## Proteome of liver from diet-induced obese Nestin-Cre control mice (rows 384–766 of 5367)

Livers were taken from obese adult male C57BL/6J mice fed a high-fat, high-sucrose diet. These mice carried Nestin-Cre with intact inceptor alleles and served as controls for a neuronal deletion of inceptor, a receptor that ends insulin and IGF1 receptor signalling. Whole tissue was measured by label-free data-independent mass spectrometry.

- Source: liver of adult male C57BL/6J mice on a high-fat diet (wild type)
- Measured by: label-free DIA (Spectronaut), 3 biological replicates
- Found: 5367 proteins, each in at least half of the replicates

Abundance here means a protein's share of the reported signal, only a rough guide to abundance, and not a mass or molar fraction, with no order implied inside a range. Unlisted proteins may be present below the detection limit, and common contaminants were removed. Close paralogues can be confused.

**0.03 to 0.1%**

| gene | protein name |
| --- | --- |
| Acot1 | Acyl-coenzyme A thioesterase 1 |
| Acsl5 | Long-chain-fatty-acid--CoA ligase 5 |
| Acss3 | Acyl-CoA synthetase short-chain family member 3, mitochondrial |
| Ak3 | GTP:AMP phosphotransferase AK3, mitochondrial |
| Aldh16a1 | Aldehyde dehydrogenase family 16 member A1 |
| Aldh1b1 | Aldehyde dehydrogenase X, mitochondrial |
| Apoc1 | Apolipoprotein C-I |
| Asb6 | Ankyrin repeat and SOCS box protein 6 |
| Asgr1 | Asialoglycoprotein receptor 1 |
| Atic | Bifunctional purine biosynthesis protein ATIC |
| Atp1a1 | Sodium/potassium-transporting ATPase subunit alpha-1 |
| Atp5mk | ATP synthase F(0) complex subunit k, mitochondrial |
| Bdh1 | D-beta-hydroxybutyrate dehydrogenase, mitochondrial |
| Cbr3 | Carbonyl reductase [NADPH] 3 |
| Cfl1 | Cofilin-1 |
| Cmbl | Carboxymethylenebutenolidase homolog |
| Col4a1 | Collagen alpha-1(IV) chain |
| Comt | Catechol O-methyltransferase |
| Copb1 | Coatomer subunit beta |
| Copg1 | Coatomer subunit gamma-1 |
| Cox6a1 | Cytochrome c oxidase subunit 6A1, mitochondrial |
| Cps1 | Carbamoyl-phosphate synthase [ammonia], mitochondrial |
| Crip2 | Cysteine-rich protein 2 |
| Ctsd | Cathepsin D |
| Cyb5r3 | NADH-cytochrome b5 reductase 3 |
| Cyp2d26 | Isoform of Q8CIM7, Cytochrome P450 2D26 |
| Cyp3a13 | Cytochrome P450 3A13 |
| Dbt | Lipoamide acyltransferase component of branched-chain alpha-keto acid dehydrogenase complex, mitochondrial |
| Ech1 | Delta(3,5)-Delta(2,4)-dienoyl-CoA isomerase, mitochondrial |
| Eci2 | Enoyl-CoA delta isomerase 2 |
| Eef1g | Elongation factor 1-gamma |
| Eif3h | Eukaryotic translation initiation factor 3 subunit H |
| Fahd2a | Oxaloacetate tautomerase Fahd2a, mitochondrial |
| Fam162a | Protein FAM162A |
| Fdps | Farnesyl pyrophosphate synthase |
| Fgb | Fibrinogen beta chain |
| Fn1 | Fibronectin |
| Gamt | Guanidinoacetate N-methyltransferase |
| Gk | Glycerol kinase |
| Glrx3 | Glutaredoxin-3 |
| Glyat | Glycine N-acyltransferase |
| Gm49804 | Gm49804 readthrough, Nudix hydrolase domain-containing protein |
| Gne | Bifunctional UDP-N-acetylglucosamine 2-epimerase/N-acetylmannosamine kinase |
| Gstk1 | Glutathione S-transferase kappa 1 |
| Gstt3 | Glutathione S-transferase theta-3 |
| H1-4 | Histone H1.4 |
| Hnrnpab | Heterogeneous nuclear ribonucleoprotein A/B |
| Hnrnpl | Isoform of Q8R081, Heterogeneous nuclear ribonucleoprotein L |
| Hpx | Hemopexin |
| Hsdl2 | Hydroxysteroid dehydrogenase-like protein 2 |
| Ido2 | Indoleamine 2,3-dioxygenase 2 |
| Kyat3 | Kynurenine--oxoglutarate transaminase 3 |
| Ldhd | Probable D-lactate dehydrogenase, mitochondrial |
| Mgll | Monoglyceride lipase |
| Mttp | Microsomal triglyceride transfer protein large subunit |
| Mug1 | Murinoglobulin-1 |
| Ndufa10 | NADH dehydrogenase [ubiquinone] 1 alpha subcomplex subunit 10, mitochondrial |
| Ndufa13 | NADH dehydrogenase [ubiquinone] 1 alpha subcomplex subunit 13 |
| Ndufa8 | NADH dehydrogenase [ubiquinone] 1 alpha subcomplex subunit 8 |
| Ndufs2 | NADH dehydrogenase [ubiquinone] iron-sulfur protein 2, mitochondrial |
| Pdia5 | Protein disulfide-isomerase A5 |
| Pnpo | Pyridoxine-5'-phosphate oxidase |
| Psmb2 | Proteasome subunit beta type-2 |
| Psmb4 | Proteasome subunit beta type-4 |
| Psmd1 | 26S proteasome non-ATPase regulatory subunit 1 |
| Psmd14 | 26S proteasome non-ATPase regulatory subunit 14 |
| Psmd7 | 26S proteasome non-ATPase regulatory subunit 7 |
| Ptges3 | Prostaglandin E synthase 3 |
| Rbp4 | Retinol-binding protein 4 |
| Rhoa | Transforming protein RhoA |
| Rpl13 | Large ribosomal subunit protein eL13 |
| Rpl18 | Large ribosomal subunit protein eL18 |
| Rpl23 | Large ribosomal subunit protein uL14 |
| Rpl23a | Large ribosomal subunit protein uL23 |
| Rps10 | Small ribosomal subunit protein eS10 |
| Rps6 | Small ribosomal subunit protein eS6 |
| Sacm1l | Phosphatidylinositol-3-phosphatase SAC1 |
| Scd1 | Acyl-CoA desaturase 1 |
| Sec23a | Protein transport protein Sec23A |
| Sec23b | Protein transport protein Sec23B |
| Shmt2 | Serine hydroxymethyltransferase, mitochondrial |
| Slc25a22 | Mitochondrial glutamate carrier 1 |
| Slc27a2 | Long-chain fatty acid transport protein 2 |
| Stip1 | Stress-induced-phosphoprotein 1 |
| Sult1d1 | Sulfotransferase 1 family member D1 |
| Sult2a8 | Sulfotransferase 2A8 |
| Sytl2 | Synaptotagmin-like protein 2 |
| Tars1 | Threonine--tRNA ligase 1, cytoplasmic |
| Tln1 | Talin-1 |
| Tmem254 | Transmembrane protein 254 |
| Tspo | Translocator protein |
| Ttpa | Alpha-tocopherol transfer protein |
| Tubb2a | Tubulin beta-2A chain |
| Usp5 | Isoform of P56399, Ubiquitin carboxyl-terminal hydrolase |
| Vapa | Vesicle-associated membrane protein-associated protein A |
| Vwa8 | von Willebrand factor A domain-containing protein 8 |
| Xylb | Xylulose kinase |
| Ywhag | 14-3-3 protein gamma |
| Ywhaz | 14-3-3 protein zeta/delta |

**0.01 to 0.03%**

| symbol | protein name |
| --- | --- |
| Aars1 | Alanine--tRNA ligase, cytoplasmic |
| Abat | 4-aminobutyrate aminotransferase, mitochondrial |
| Abcg8 | ATP-binding cassette sub-family G member 8 |
| Acaca | Acetyl-CoA carboxylase 1 |
| Acot13 | Acyl-coenzyme A thioesterase 13 |
| Acsm5 | Acyl-coenzyme A synthetase ACSM5, mitochondrial |
| Agxt | Alanine--glyoxylate aminotransferase |
| Akr1c19 | Aldo_ket_red domain-containing protein |
| Alad | Delta-aminolevulinic acid dehydratase |
| Aldh7a1 | Alpha-aminoadipic semialdehyde dehydrogenase |
| Aldh8a1 | 2-aminomuconic semialdehyde dehydrogenase |
| Anxa4 | Annexin A4 |
| Ap2m1 | AP-2 complex subunit mu |
| Ap2s1 | AP-2 complex subunit sigma |
| Ap3b1 | AP-3 complex subunit beta-1 |
| Apeh | Acylamino-acid-releasing enzyme |
| Apoc3 | Apolipoprotein C-III |
| Aqp1 | Aquaporin-1 |
| Arf5 | ADP-ribosylation factor 5 |
| Arpc5 | Actin-related protein 2/3 complex subunit 5 |
| Atad3a | ATPase family AAA domain-containing protein 3A |
| Atp1b1 | Sodium/potassium-transporting ATPase subunit beta-1 |
| Atp5me | ATP synthase F(0) complex subunit e, mitochondrial |
| Atp5pf | ATP synthase peripheral stalk subunit F6, mitochondrial |
| Atp6v1a | V-type proton ATPase catalytic subunit A |
| Blvra | Biliverdin reductase A |
| C3 | Complement C3 |
| Ca5a | Carbonic anhydrase 5A, mitochondrial |
| Calm1/Calm2/Calm3 | Calmodulin-1 |
| Capza2 | F-actin-capping protein subunit alpha-2 |
| Carhsp1 | Calcium-regulated heat stable protein 1 |
| Cbs | Cystathionine beta-synthase |
| Cct2 | T-complex protein 1 subunit beta |
| Cct4 | T-complex protein 1 subunit delta |
| Cct6a | T-complex protein 1 subunit zeta |
| Ces3a | Carboxylesterase 3A |
| Cfl2 | Cofilin-2 |
| Clcc1 | Chloride channel CLIC-like protein 1 |
| Clpp | ATP-dependent Clp protease proteolytic subunit, mitochondrial |
| Cmpk1 | UMP-CMP kinase |
| Copa | Coatomer subunit alpha |
| Coq9 | Ubiquinone biosynthesis protein COQ9, mitochondrial |
| Crat | Carnitine O-acetyltransferase |
| Csad | Cysteine sulfinic acid decarboxylase |
| Cstb | Cystatin-B |
| Cth | Cystathionine gamma-lyase |
| Ctnna1 | Catenin alpha-1 |
| Ctsa | Lysosomal protective protein |
| Ctsz | Cathepsin Z |
| Cyp2c67 | Cytochrome P450, family 2, subfamily c, polypeptide 67 |
| Cyp2d10 | Cytochrome P450 2D10 |
| Cyp4a12a | Cytochrome P450 4A12A |
| Cyp4v2 | Cytochrome P450 4V2 |
| Cyp51a1 | Lanosterol 14-alpha demethylase |
| Cyp8b1 | 7-alpha-hydroxycholest-4-en-3-one 12-alpha-hydroxylase |
| Dad1 | Dolichyl-diphosphooligosaccharide--protein glycosyltransferase subunit DAD1 |
| Dchs1 | Protocadherin-16 |
| Ddost | Dolichyl-diphosphooligosaccharide--protein glycosyltransferase 48 kDa subunit |
| Ddx1 | ATP-dependent RNA helicase DDX1 |
| Ddx39b | Spliceosome RNA helicase Ddx39b |
| Ddx3x | ATP-dependent RNA helicase DDX3X |
| Ddx5 | Probable ATP-dependent RNA helicase DDX5 |
| Dera | Deoxyribose-phosphate aldolase |
| Dhrs4 | Dehydrogenase/reductase SDR family member 4 |
| Dnajc11 | DnaJ homolog subfamily C member 11 |
| Dnm1l | Dynamin-1-like protein |
| Dnpep | Aspartyl aminopeptidase |
| Dpp4 | Dipeptidyl peptidase 4 |
| Dstn | Destrin |
| Dynll1 | Dynein light chain 1, cytoplasmic |
| Echdc1 | Ethylmalonyl-CoA decarboxylase |
| Echs1 | Enoyl-CoA hydratase, mitochondrial |
| Eef1b | Elongation factor 1-beta |
| Ehd3 | EH domain-containing protein 3 |
| Eif2s3x | Eukaryotic translation initiation factor 2 subunit 3, X-linked |
| Eps8l2 | Epidermal growth factor receptor kinase substrate 8-like protein 2 |
| Esd | S-formylglutathione hydrolase |
| Etf1 | Eukaryotic peptide chain release factor subunit 1 |
| Ethe1 | Persulfide dioxygenase ETHE1, mitochondrial |
| Fcgrt | IgG receptor FcRn large subunit p51 |
| Flna | Filamin-A |
| G3bp1 | Ras GTPase-activating protein-binding protein 1 |
| Galk1 | Galactokinase |
| Galm | Galactose mutarotase |
| Ganab | Neutral alpha-glucosidase AB |
| Gatd3 | Glutamine amidotransferase-like class 1 domain-containing protein 3, mitochondrial |
| Gc | Vitamin D-binding protein |
| Gcat | 2-amino-3-ketobutyrate coenzyme A ligase, mitochondrial |
| Gchfr | GTP cyclohydrolase 1 feedback regulatory protein |
| Gck | Hexokinase-4 |
| Gckr | Glucokinase regulatory protein |
| Gclc | Glutamate--cysteine ligase catalytic subunit |
| Gdi2 | Rab GDP dissociation inhibitor beta |
| Gfer | FAD-linked sulfhydryl oxidase ALR |
| Ggact | Gamma-glutamylaminecyclotransferase |
| Ggcx | Vitamin K-dependent gamma-carboxylase |
| Gjb1 | Gap junction beta-1 protein |
| Gnb2 | Guanine nucleotide-binding protein G(I)/G(S)/G(T) subunit beta-2 |
| Gnpnat1 | Glucosamine 6-phosphate N-acetyltransferase |
| Gpr37 | Prosaposin receptor GPR37 |
| Gspt2 | Eukaryotic peptide chain release factor GTP-binding subunit ERF3B |
| Gstm4 | Glutathione S-transferase Mu 4 |
| Gulo | L-gulonolactone oxidase |
| H2-Q10 | H-2 class I histocompatibility antigen, Q10 alpha chain |
| H6pd | GDH/6PGL endoplasmic bifunctional protein |
| Hacd3 | Very-long-chain (3R)-3-hydroxyacyl-CoA dehydratase 3 |
| Hacl1 | 2-hydroxyacyl-CoA lyase 1 |
| Hibch | 3-hydroxyisobutyryl-CoA hydrolase, mitochondrial |
| Hint2 | Adenosine 5'-monophosphoramidase HINT2 |
| Hmgb1 | High mobility group protein B1 |
| Hmgb2 | High mobility group protein B2 |
| Hmgcl | Hydroxymethylglutaryl-CoA lyase, mitochondrial |
| Hmgcs1 | Hydroxymethylglutaryl-CoA synthase, cytoplasmic |
| Hpgd | 15-hydroxyprostaglandin dehydrogenase [NAD(+)] |
| Hsd17b11 | Estradiol 17-beta-dehydrogenase 11 |
| Hsd17b8 | (3R)-3-hydroxyacyl-CoA dehydrogenase |
| Hsp90aa1 | Heat shock protein HSP 90-alpha |
| Hspg2 | Isoform of Q05793, Basement membrane-specific heparan sulfate proteoglycan core protein |
| Htatip2 | Protein HTATIP2 |
| Hyou1 | Hypoxia up-regulated protein 1 |
| Ide | Isoform of Q9JHR7, Insulin-degrading enzyme |
| Idh2 | Isocitrate dehydrogenase [NADP], mitochondrial |
| Idh3a | Isocitrate dehydrogenase [NAD] subunit alpha, mitochondrial |
| Idi1 | Isopentenyl-diphosphate Delta-isomerase 1 |
| Ilk | Scaffold protein ILK |
| Immt | MICOS complex subunit Mic60 |
| Isg15 | Ubiquitin-like protein ISG15 |
| Ivd | Isovaleryl-CoA dehydrogenase, mitochondrial |
| Kmo | Kynurenine 3-monooxygenase |
| L2hgdh | L-2-hydroxyglutarate dehydrogenase, mitochondrial |
| Lcp1 | Plastin-2 |
| Letm1 | Mitochondrial proton/calcium exchanger protein |
| Lgals1 | Galectin-1 |
| Lgmn | Legumain |
| Lin7a | Protein lin-7 homolog A |
| Lipa | Lysosomal acid lipase/cholesteryl ester hydrolase |
| Lmna | Prelamin-A/C |
| Lta4h | Leukotriene A-4 hydrolase |
| Lypla1 | Acyl-protein thioesterase 1 |
| Lyplal1 | Lysophospholipase-like protein 1 |
| Macroh2a1 | Core histone macro-H2A.1 |
| Man1a1 | Mannosyl-oligosaccharide 1,2-alpha-mannosidase IA |
| Mars1 | Methionine--tRNA ligase, cytoplasmic |
| Mat1a | S-adenosylmethionine synthase isoform type-1 |
| Mccc2 | Methylcrotonoyl-CoA carboxylase beta chain, mitochondrial |
| Me1 | NADP-dependent malic enzyme |
| MGI:1919494 | Protein C19orf12 homolog |
| Mix23 | Protein MIX23 |
| Mlycd | Malonyl-CoA decarboxylase, mitochondrial |
| Mmgt1 | ER membrane protein complex subunit 5 |
| Mmut | Methylmalonyl-CoA mutase, mitochondrial |
| Mpc2 | Mitochondrial pyruvate carrier 2 |
| Mrpl10 | Large ribosomal subunit protein uL10m |
| Mt-Cyb | Cytochrome b |
| Mtarc1 | Mitochondrial amidoxime-reducing component 1 |
| Mtarc2 | Mitochondrial amidoxime reducing component 2 |
| Myh9 | Myosin-9 |
| Myl12a | Isoform of Q3THE2, Myosin, light chain 12A, regulatory, non-sarcomeric |
| Nat8f1 | Isoform of Q9JIZ0, N-acetyltransferase 8 (GCN5-related) family member 1 |
| Naxd | ATP-dependent (S)-NAD(P)H-hydrate dehydratase |
| Naxe | NAD(P)H-hydrate epimerase |
| Ndufab1 | Acyl carrier protein, mitochondrial |
| Ndufb4 | NADH dehydrogenase [ubiquinone] 1 beta subcomplex subunit 4 |
| Ndufb5 | NADH dehydrogenase [ubiquinone] 1 beta subcomplex subunit 5, mitochondrial |
| Ndufb9 | NADH dehydrogenase [ubiquinone] 1 beta subcomplex subunit 9 |
| Ndufs6 | NADH dehydrogenase [ubiquinone] iron-sulfur protein 6, mitochondrial |
| Ndufs7 | NADH dehydrogenase [ubiquinone] iron-sulfur protein 7, mitochondrial |
| Nit2 | Omega-amidase NIT2 |
| Npepl1 | Probable aminopeptidase NPEPL1 |
| Nudt12 | NAD-capped RNA hydrolase NUDT12 |
| Nudt19 | Acyl-coenzyme A diphosphatase NUDT19 |
| Otub1 | Ubiquitin thioesterase OTUB1 |
| Pa2g4 | Proliferation-associated protein 2G4 |
| Pafah1b1 | Platelet-activating factor acetylhydrolase IB subunit beta |
| Park7 | Parkinson disease protein 7 homolog |
| Pcbp1 | Poly(rC)-binding protein 1 |
| Pck1 | Phosphoenolpyruvate carboxykinase, cytosolic [GTP] |
| Pcyt2 | Ethanolamine-phosphate cytidylyltransferase |
| Pdha1 | Pyruvate dehydrogenase E1 component subunit alpha, somatic form, mitochondrial |
| Pdia6 | Isoform of Q922R8, Protein disulfide-isomerase A6 |
| Pdlim5 | PDZ and LIM domain protein 5 |
| Pdzk1 | Na(+)/H(+) exchange regulatory cofactor NHE-RF3 |
| Pecr | Peroxisomal trans-2-enoyl-CoA reductase |
| Pepd | Xaa-Pro dipeptidase |
| Pfn1 | Profilin-1 |
| Plpbp | Pyridoxal phosphate homeostasis protein |
| Pon2 | Serum paraoxonase/arylesterase 2 |
| Prdx2 | Peroxiredoxin-2 |
| Prdx3 | Thioredoxin-dependent peroxide reductase, mitochondrial |
| Prdx4 | Peroxiredoxin-4 |
| Prep | Prolyl endopeptidase |
| Psma5 | Proteasome subunit alpha type-5 |
| Psma7 | Proteasome subunit alpha type-7 |
| Psmb5 | Proteasome subunit beta type-5 |
| Psmc1 | 26S proteasome regulatory subunit 4 |
| Psmc4 | 26S proteasome regulatory subunit 6B |
| Psmd2 | 26S proteasome non-ATPase regulatory subunit 2 |
| Pter | N-acetyltaurine hydrolase |
| Ptgr3 | Prostaglandin reductase-3 |
| Ptpn4 | Tyrosine-protein phosphatase non-receptor type 4 |
| Pura | Transcriptional activator protein Pur-alpha |
| Qars1 | Glutamine--tRNA ligase |
| Rab1a | Ras-related protein Rab-1A |
| Rars1 | Arginine--tRNA ligase, cytoplasmic |
| Rdh11 | Retinol dehydrogenase 11 |
| Rdh16f1 | Rdh16f1 readthrough, RDH16 family member 1 |
| Rer1 | Protein RER1 |
| Rpl10 | Large ribosomal subunit protein uL16 |
| Rpl17 | Large ribosomal subunit protein uL22 |
| Rpl27 | Large ribosomal subunit protein eL27 |
| Rpl29 | Large ribosomal subunit protein eL29 |
| Rpl30 | Large ribosomal subunit protein eL30 |
| Rpl34 | Large ribosomal subunit protein eL34 |
| Rpl35a | Large ribosomal subunit protein eL33 |
| Rpl36 | Large ribosomal subunit protein eL36 |
| Rpl38 | Large ribosomal subunit protein eL38 |
| Rpl4 | Large ribosomal subunit protein uL4 |
| Rpl5 | Large ribosomal subunit protein uL18 |
| Rps11 | Small ribosomal subunit protein uS17 |
| Rps12 | Small ribosomal subunit protein eS12 |
| Rps15 | Small ribosomal subunit protein uS19 |
| Rps17 | Small ribosomal subunit protein eS17 |
| Rps20 | Small ribosomal subunit protein uS10 |
| Rps27l | Small ribosomal subunit protein eS27-like |
| Rps29 | Small ribosomal subunit protein uS14 |
| Rps3 | Small ribosomal subunit protein uS3 |
| Rps7 | Small ribosomal subunit protein eS7 |
| Rps8 | Small ribosomal subunit protein eS8 |
| Rrbp1 | Ribosome-binding protein 1 |
| Samm50 | Sorting and assembly machinery component 50 homolog |
| Sar1b | Small COPII coat GTPase SAR1B |
| Sc5d | Lathosterol oxidase |
| Sdhc | Succinate dehydrogenase cytochrome b560 subunit, mitochondrial |
| Sds | L-serine dehydratase/L-threonine deaminase |
| Sec31a | Protein transport protein Sec31A |
| Sec61b | Protein transport protein Sec61 subunit beta |
| Sec63 | Translocation protein SEC63 homolog |
| Selenoi | Ethanolaminephosphotransferase 1 |
| Serbp1 | SERPINE1 mRNA-binding protein 1 |
| Serpina1b | Alpha-1-antitrypsin 1-2 |
| Serpinc1 | Antithrombin-III |
| Sipa1 | Signal-induced proliferation-associated protein 1 |
| Slc25a10 | Mitochondrial dicarboxylate carrier |
| Slc25a11 | Mitochondrial 2-oxoglutarate/malate carrier protein |
| Snx3 | Sorting nexin-3 |
| Soat2 | Sterol O-acyltransferase 2 |
| Sptbn1 | Spectrin beta chain, non-erythrocytic 1 |
| Sqor | Sulfide:quinone oxidoreductase, mitochondrial |
| Sri | Sorcin |
| Srsf3 | Serine/arginine-rich splicing factor 3 |
| Ssr4 | Translocon-associated protein subunit delta |
| Stbd1 | Starch-binding domain-containing protein 1 |
| Stt3a | Dolichyl-diphosphooligosaccharide--protein glycosyltransferase subunit STT3A |
| Sucla2 | Succinate--CoA ligase [ADP-forming] subunit beta, mitochondrial |
| Surf4 | Surfeit locus protein 4 |
| Tapbp | Tapasin |
| Tcp1 | T-complex protein 1 subunit alpha |
| Tdo2 | Tryptophan 2,3-dioxygenase |
| Tecr | Isoform of Q9CY27, Very-long-chain enoyl-CoA reductase |
| Tgm2 | Protein-glutamine gamma-glutamyltransferase 2 |
| Tmem33 | Transmembrane protein 33 |
| Tomm70 | Mitochondrial import receptor subunit TOM70 |
| Tpm3 | Isoform of P21107, Tropomyosin alpha-3 chain |
| Tpmt | Thiopurine S-methyltransferase |
| Ttr | Transthyretin |
| Tuba1c | Tubulin alpha-1C chain |
| Txndc17 | Thioredoxin domain-containing protein 17 |
| Txndc5 | Thioredoxin domain-containing protein 5 |
| Txnl1 | Thioredoxin-like protein 1 |
| Txnrd2 | Isoform of Q9JLT4, Thioredoxin-disulfide reductase |
| Uba1 | Ubiquitin-like modifier-activating enzyme 1 |
| Ube2n | Ubiquitin-conjugating enzyme E2 N |
| Ube2v2 | Ubiquitin-conjugating enzyme E2 variant 2 |
| Ugdh | UDP-glucose 6-dehydrogenase |
| Ugt2a3 | UDP-glucuronosyltransferase 2A3 |
| Ugt2b1 | UDP-glucuronosyltransferase |
| Uqcrfs1 | Cytochrome b-c1 complex subunit Rieske, mitochondrial |
| Uqcrh | Cytochrome b-c1 complex subunit 6, mitochondrial |
| Uqcrq | Cytochrome b-c1 complex subunit 8 |
| Usp9x | Ubiquitin carboxyl-terminal hydrolase 9X |
| Vdac2 | Non-selective voltage-gated ion channel VDAC2 |
| Vps25 | Vacuolar protein-sorting-associated protein 25 |
| Vps29 | Vacuolar protein sorting-associated protein 29 |
| Xdh | Xanthine dehydrogenase/oxidase |